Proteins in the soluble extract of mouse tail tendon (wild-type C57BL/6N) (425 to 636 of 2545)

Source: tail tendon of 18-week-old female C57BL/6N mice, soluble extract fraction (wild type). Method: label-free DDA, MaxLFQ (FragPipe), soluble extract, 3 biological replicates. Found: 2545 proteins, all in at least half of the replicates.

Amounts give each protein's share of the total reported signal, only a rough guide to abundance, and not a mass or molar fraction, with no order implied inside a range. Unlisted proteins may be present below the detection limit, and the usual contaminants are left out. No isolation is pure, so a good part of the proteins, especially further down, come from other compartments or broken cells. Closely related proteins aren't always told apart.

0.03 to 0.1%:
Arfgef2 (Brefeldin A-inhibited guanine nucleotide-exchange protein 2): usual location: cytoplasm and membrane; Arhgap29 (Rho GTPase-activating protein 29); Arpc1b (Actin-related protein 2/3 complex subunit 1B): usual location: cytoplasm and cytoskeleton; Bcap31 (B-cell receptor-associated protein 31): usual location: endoplasmic reticulum; Cox6c (Cytochrome c oxidase subunit 6C): usual location: mitochondrion; Cpxm2 (Inactive carboxypeptidase-like protein X2): usual location: secreted; Eif3f (Eukaryotic translation initiation factor 3 subunit F): usual location: cytoplasm; Erp44 (Endoplasmic reticulum resident protein 44): usual location: endoplasmic reticulum.
Fbln2 (Fibulin-2): usual location: secreted and extracellular space; Fth1 (Ferritin heavy chain): usual location: cytoplasm and cytoplasmic vesicle; H2-Q10 (H-2 class I histocompatibility antigen, Q10 alpha chain): usual location: membrane; Hnrnpu (Heterogeneous nuclear ribonucleoprotein U): usual location: nucleus and chromosome; Immt (MICOS complex subunit Mic60): usual location: mitochondrion; Ndufv1 (NADH dehydrogenase [ubiquinone] flavoprotein 1, mitochondrial): usual location: mitochondrion; Ogdh (2-oxoglutarate dehydrogenase complex component E1): usual location: mitochondrion and nucleus; Ranbp2 (E3 SUMO-protein ligase RanBP2): usual location: nucleus and nuclear pore complex.
Rpl6 (Large ribosomal subunit protein eL6): usual location: cytoplasm and cytosol; Sec22b (Vesicle-trafficking protein SEC22b): usual location: endoplasmic reticulum and Golgi; Slc3a2 (Amino acid transporter heavy chain SLC3A2): usual location: apical cell membrane and cell membrane; Tpm1 (Tropomyosin alpha-1 chain): usual location: cytoplasm and cytoskeleton; Uqcrc2 (Cytochrome b-c1 complex subunit 2, mitochondrial): usual location: mitochondrion; Vapa (Vesicle-associated membrane protein-associated protein A): usual location: endoplasmic reticulum and cell membrane.

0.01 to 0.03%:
Aars1 (Alanine--tRNA ligase, cytoplasmic): usual location: cytoplasm and nucleus; Abhd14b (Putative protein-lysine deacylase ABHD14B); Acaa2 (3-ketoacyl-CoA thiolase, mitochondrial): usual location: mitochondrion; Acadl (Long-chain specific acyl-CoA dehydrogenase, mitochondrial); Actn2 (Alpha-actinin-2): usual location: cytoplasm and myofibril; Actr1a (Alpha-centractin): usual location: cytoplasm and cytoskeleton; Actr2 (Actin-related protein 2): usual location: cytoplasm and cytoskeleton; Add1 (Alpha-adducin): usual location: cytoplasm and cytoskeleton; Add3 (Adducin 3); Adh5 (Alcohol dehydrogenase class-3): usual location: cytoplasm; Ahsg (Alpha-2-HS-glycoprotein): usual location: secreted; Akap9 (A-kinase anchor protein 9): usual location: Golgi and cytoplasm; Alg5 (Dolichyl-phosphate beta-glucosyltransferase): usual location: endoplasmic reticulum; Angptl2 (Angiopoietin-related protein 2): usual location: secreted.
Ap1m1 (AP-1 complex subunit mu-1): usual location: Golgi and cytoplasmic vesicle; Ap2b1 (AP-2 complex subunit beta): usual location: cell membrane and membrane; Ap2m1 (AP-2 complex subunit mu): usual location: cell membrane and membrane; Ap3b1 (AP-3 complex subunit beta-1): usual location: cytoplasmic vesicle and clathrin-coated vesicle membrane; Apoh (Beta-2-glycoprotein 1): usual location: secreted; Arf2 (ADP-ribosylation factor 2): usual location: Golgi; Arhgap19 (Rho GTPase-activating protein 19); Arl1 (ADP-ribosylation factor-like protein 1): usual location: Golgi and membrane; Arl6ip5 (PRA1 family protein 3): usual location: endoplasmic reticulum and cell membrane; Arpc4 (Actin-related protein 2/3 complex subunit 4): usual location: cytoplasm and cytoskeleton; Ass1 (Argininosuccinate synthase): usual location: cytoplasm and cytosol; Atp2b1 (Plasma membrane calcium-transporting ATPase 1): usual location: cell membrane and basolateral cell membrane; Atp5f1c (ATP synthase F(1) complex subunit gamma, mitochondrial): usual location: mitochondrion; Atp5mf (ATP synthase F(0) complex subunit f, mitochondrial): usual location: mitochondrion.
Atp5mk (ATP synthase F(0) complex subunit k, mitochondrial): usual location: mitochondrion; Calu (Calumenin): usual location: endoplasmic reticulum and Golgi; Cand1 (Cullin-associated NEDD8-dissociated protein 1): usual location: cytoplasm and nucleus; Cap1 (Adenylyl cyclase-associated protein 1): usual location: cell membrane; Capn2 (Calpain-2 catalytic subunit): usual location: cytoplasm and cell membrane; Capns1 (Calpain small subunit 1): usual location: cytoplasm and cell membrane; Capzb (F-actin-capping protein subunit beta); Cav2 (Caveolin-2): usual location: nucleus and cytoplasm; Cct4 (T-complex protein 1 subunit delta): usual location: cytoplasm and melanosome; Cd151 (CD151 antigen): usual location: cell membrane; Cirbp (Cold-inducible RNA-binding protein): usual location: nucleus and nucleoplasm; Cndp2 (Cytosolic non-specific dipeptidase): usual location: cytoplasm; Copb2 (Coatomer subunit beta'): usual location: cytoplasm and cytosol; Copg1 (Coatomer subunit gamma-1): usual location: cytoplasm and cytosol.
Coro1c (Coronin-1C): usual location: cell membrane and cell projection; Cp (Ceruloplasmin): usual location: secreted; Crbn (Protein cereblon): usual location: cytoplasm and nucleus; Crispld2 (Cysteine-rich secretory protein LCCL domain-containing 2): usual location: secreted; Cs (Citrate synthase, mitochondrial): usual location: mitochondrion; Cspg4 (Chondroitin sulfate proteoglycan 4): usual location: cell membrane and apical cell membrane; Cyc1 (Cytochrome c1, heme protein, mitochondrial): usual location: mitochondrion; Dag1 (Dystroglycan 1): usual location: secreted and extracellular space; Ddx3x (ATP-dependent RNA helicase DDX3X): usual location: cell membrane and nucleus; Dlst (Dihydrolipoyllysine-residue succinyltransferase component of 2-oxoglutarate dehydrogenase complex, mitochondrial): usual location: mitochondrion and nucleus; Dnm1 (Dynamin-1): usual location: cell membrane and membrane; Dpt (Dermatopontin): usual location: secreted and extracellular space; Dsp (Desmoplakin): usual location: cell junction and desmosome; Dynll1 (Dynein light chain 1, cytoplasmic): usual location: cytoplasm and cytoskeleton.
Eci1 (Enoyl-CoA delta isomerase 1, mitochondrial): usual location: mitochondrion; Ecm2 (Extracellular matrix protein 2): usual location: secreted and extracellular space; Eef1d (Eukaryotic translation elongation factor 1 delta); Efemp2 (EGF-containing fibulin-like extracellular matrix protein 2): usual location: secreted and extracellular space; Emd (Emerin): usual location: nucleus; Emilin1 (EMILIN-1): usual location: secreted and extracellular space; Endod1 (Endonuclease domain-containing 1 protein): usual location: secreted; Epb41l2 (Erythrocyte membrane protein band 4.1 like 2); Epb41l3 (Erythrocyte membrane protein band 4.1 like 3); Esd (S-formylglutathione hydrolase): usual location: cytoplasm and cytoplasmic vesicle; Esyt1 (Extended synaptotagmin-1): usual location: endoplasmic reticulum and cell membrane; Etfa (Electron transfer flavoprotein subunit alpha, mitochondrial): usual location: mitochondrion; Fech (Ferrochelatase, mitochondrial): usual location: mitochondrion; Flot2 (Flotillin-2): usual location: cell membrane and membrane.
Fscn1 (Fascin): usual location: cytoplasm and cytosol; Fus (RNA-binding protein FUS): usual location: nucleus; Gc (Vitamin D-binding protein): usual location: secreted; Gnas (Guanine nucleotide-binding protein G(s) subunit alpha isoforms short): usual location: cell membrane; Gnb1 (Guanine nucleotide-binding protein G(I)/G(S)/G(T) subunit beta-1); Gpx1 (Glutathione peroxidase 1): usual location: cytoplasm and mitochondrion; H1-5 (Histone H1.5): usual location: nucleus and chromosome; Hadhb (Trifunctional enzyme subunit beta, mitochondrial): usual location: mitochondrion and endoplasmic reticulum; Hnrnpab (Heterogeneous nuclear ribonucleoprotein A/B): usual location: nucleus and cytoplasm; Hnrnpc (Heterogeneous nuclear ribonucleoproteins C1/C2): usual location: nucleus; Hnrnpf (Heterogeneous nuclear ribonucleoprotein F): usual location: nucleus and nucleoplasm; Hnrnph1 (Heterogeneous nuclear ribonucleoprotein H): usual location: nucleus and nucleoplasm; Hnrnpk (Heterogeneous nuclear ribonucleoprotein K): usual location: cytoplasm and nucleus; Hsd17b11 (Estradiol 17-beta-dehydrogenase 11): usual location: endoplasmic reticulum and lipid droplet.
Idh1 (Isocitrate dehydrogenase [NADP] cytoplasmic): usual location: cytoplasm and cytosol; Ighg2b (Immunoglobulin heavy constant gamma 2B); Igkv5-39 (Immunoglobulin kappa variable 5-39); Itga2 (Integrin alpha-2): usual location: membrane; Kif5b (Kinesin-1 heavy chain): usual location: cytoplasm and cytoskeleton; Kras (GTPase KRas): usual location: cell membrane and endomembrane system; Lama2 (Laminin subunit alpha-2): usual location: secreted and extracellular space; Lama4 (Laminin subunit alpha-4): usual location: secreted and extracellular space; Lamp2 (Lysosome-associated membrane glycoprotein 2): usual location: lysosome and endosome membrane; Lims1 (LIM and senescent cell antigen-like-containing domain protein 1): usual location: cell junction and focal adhesion; Lman1 (Protein ERGIC-53): usual location: endoplasmic reticulum and Golgi; Ltbp4 (Latent transforming growth factor beta binding protein 4); Mag (Myelin-associated glycoprotein): usual location: cell membrane and membrane raft; Map1b (Microtubule-associated protein 1B): usual location: cytoplasm and cytoskeleton.
Mapk1 (Mitogen-activated protein kinase 1): usual location: cytoplasm and cytoskeleton; Mapk3 (Mitogen-activated protein kinase 3): usual location: cytoplasm and nucleus; Mcu (Calcium uniporter protein, mitochondrial): usual location: mitochondrion; Mdh1 (Malate dehydrogenase, cytoplasmic): usual location: cytoplasm and cytosol; Micu1 (Calcium uptake protein 1, mitochondrial): usual location: mitochondrion; Mlec (Malectin): usual location: endoplasmic reticulum; Mrc2 (C-type mannose receptor 2): usual location: membrane; Mtarc2 (Mitochondrial amidoxime reducing component 2): usual location: mitochondrion and peroxisome; Mtco2 (Cytochrome c oxidase subunit 2): usual location: mitochondrion; Mvp (Major vault protein): usual location: cytoplasm and nucleus; Myl3 (Myosin light chain 3); Myo1d (Unconventional myosin-Id): usual location: cytoplasm and perikaryon; Myof (Myoferlin): usual location: cell membrane and nucleus; Nap1l4 (Nucleosome assembly protein 1-like 4): usual location: nucleus and cytoplasm.
Ndufa13 (NADH dehydrogenase [ubiquinone] 1 alpha subcomplex subunit 13): usual location: mitochondrion and nucleus; Ndufa4 (Cytochrome c oxidase subunit NDUFA4): usual location: mitochondrion; Ndufa4l2 (NADH dehydrogenase [ubiquinone] 1 alpha subcomplex subunit 4-like 2); Ndufb5 (NADH dehydrogenase [ubiquinone] 1 beta subcomplex subunit 5, mitochondrial): usual location: mitochondrion; Ndufs3 (NADH dehydrogenase [ubiquinone] iron-sulfur protein 3, mitochondrial): usual location: mitochondrion; Npepps (Puromycin-sensitive aminopeptidase): usual location: cytoplasm and cytosol; Olfml3 (Olfactomedin-like 3); Paics (Bifunctional phosphoribosylaminoimidazole carboxylase/phosphoribosylaminoimidazole succinocarboxamide synthetase); Pcbp1 (Poly(rC)-binding protein 1): usual location: nucleus and cytoplasm; Pdcd6 (Programmed cell death protein 6): usual location: endoplasmic reticulum and cytoplasmic vesicle; Pdia6 (Protein disulfide isomerase associated 6); Pdlim2 (PDZ and LIM domain protein 2): usual location: cytoplasm and cytoskeleton; Pfn1 (Profilin-1): usual location: cytoplasm and cytoskeleton; Plgrkt (Plasminogen receptor (KT)): usual location: cell membrane.
Ppic (Peptidyl-prolyl cis-trans isomerase C): usual location: cytoplasm; Prdx2 (Peroxiredoxin-2): usual location: cytoplasm; Prdx3 (Thioredoxin-dependent peroxide reductase, mitochondrial): usual location: mitochondrion and cytoplasm; Psma3 (Proteasome subunit alpha type-3): usual location: cytoplasm and nucleus; Psma6 (Proteasome subunit alpha type-6): usual location: cytoplasm and nucleus; Psma7 (Proteasome subunit alpha type-7): usual location: cytoplasm and nucleus; Pygb (Glycogen phosphorylase, brain form); Rab18 (Ras-related protein Rab-18): usual location: endoplasmic reticulum and Golgi; Rab6a (Ras-related protein Rab-6A): usual location: Golgi and cytoplasmic vesicle; Ran (GTP-binding nuclear protein Ran): usual location: nucleus and cytoplasm; Rap1a (Ras-related protein Rap-1A): usual location: cell membrane and cell junction; Rap2c (Ras-related protein Rap-2c): usual location: cytoplasm and recycling endosome membrane; Rbm14 (RNA-binding protein 14): usual location: nucleus and nucleolus; Rpl10 (Large ribosomal subunit protein uL16): usual location: cytoplasm.
Rpl12 (Large ribosomal subunit protein uL11): usual location: cytoplasm; Rpl15 (Large ribosomal subunit protein eL15): usual location: cytoplasm; Rpl18a (Large ribosomal subunit protein eL20): usual location: cytoplasm; Rpl30 (Large ribosomal subunit protein eL30): usual location: cytoplasm; Rpl35a (Large ribosomal subunit protein eL33): usual location: cytoplasm; Rpl4 (Large ribosomal subunit protein uL4): usual location: cytoplasm; Rpl5 (Large ribosomal subunit protein uL18): usual location: cytoplasm and nucleus; Rplp2 (Large ribosomal subunit protein P2); Rps12 (Small ribosomal subunit protein eS12): usual location: nucleus and nucleolus; Rps15 (Small ribosomal subunit protein uS19): usual location: cytoplasm; Rps5 (Small ribosomal subunit protein uS7): usual location: cytoplasm and nucleus; Rps7 (Small ribosomal subunit protein eS7): usual location: cytoplasm and cytoskeleton; Rras (Ras-related protein R-Ras): usual location: cell membrane; Rtcb (RNA-splicing ligase RtcB homolog): usual location: nucleus and cytoplasm.
Sar1a (Secretion associated Ras related GTPase 1A); Scara3 (Scavenger receptor class A member 3): usual location: endoplasmic reticulum and Golgi; Sdha (Succinate dehydrogenase [ubiquinone] flavoprotein subunit, mitochondrial): usual location: mitochondrion; Sec11a (Signal peptidase complex catalytic subunit SEC11A): usual location: endoplasmic reticulum; Sec13 (Protein SEC13 homolog): usual location: cytoplasmic vesicle and copii-coated vesicle membrane; Sec23a (Protein transport protein Sec23A): usual location: cytoplasmic vesicle and copii-coated vesicle membrane; Sec31a (Protein transport protein Sec31A): usual location: cytoplasm and cytoplasmic vesicle; Septin8 (Septin-8): usual location: cytoplasm and cytoskeleton; Sf3a1 (Splicing factor 3A subunit 1): usual location: nucleus; Sfpq (Splicing factor, proline- and glutamine-rich): usual location: nucleus and cytoplasm; Sh3gl1 (Endophilin-A2): usual location: cytoplasm and early endosome membrane; Slc25a11 (Mitochondrial 2-oxoglutarate/malate carrier protein): usual location: mitochondrion; Slc25a12 (Electrogenic aspartate/glutamate antiporter SLC25A12, mitochondrial): usual location: mitochondrion; Snd1 (Staphylococcal nuclease domain-containing protein 1): usual location: cytoplasm and nucleus.
Snx2 (Sorting nexin-2): usual location: early endosome membrane and cell projection; Sod1 (Superoxide dismutase [Cu-Zn]): usual location: cytoplasm and nucleus; Srsf5 (Serine/arginine-rich splicing factor 5): usual location: nucleus; Synm (Synemin): usual location: cytoplasm and cytoskeleton; Taok3 (Serine/threonine-protein kinase TAO3): usual location: cytoplasm and cell membrane; Tfg (Trk-fused gene); Tln2 (Talin 2); Tm9sf2 (Transmembrane 9 superfamily member 2): usual location: endosome membrane and Golgi; Tmed2 (Transmembrane emp24 domain-containing protein 2): usual location: cytoplasmic vesicle membrane and cytoplasmic vesicle; Tmed3 (Transmembrane emp24 domain-containing protein 3): usual location: endoplasmic reticulum and Golgi; Tmed7 (Transmembrane emp24 domain-containing protein 7); Tmpo (Lamina-associated polypeptide 2, isoforms beta/delta/epsilon/gamma): usual location: nucleus and chromosome; Tnmd (Tenomodulin): usual location: membrane and nucleus; Tns1 (Tensin-1): usual location: cell surface and cell junction.
Tor1aip1 (Torsin-1A-interacting protein 1): usual location: nucleus; Tpm4 (Tropomyosin alpha-4 chain): usual location: cytoplasm and cytoskeleton; Tubb2b (Tubulin beta-2B chain): usual location: cytoplasm and cytoskeleton; Uap1l1 (UDP-N-acetylhexosamine pyrophosphorylase-like protein 1); Uqcr10 (Cytochrome b-c1 complex subunit 9): usual location: mitochondrion; Uqcrc1 (Cytochrome b-c1 complex subunit 1, mitochondrial): usual location: mitochondrion; Vapb (Vesicle-associated membrane protein-associated protein B): usual location: endoplasmic reticulum; Vcl (Vinculin): usual location: cell membrane and cell junction.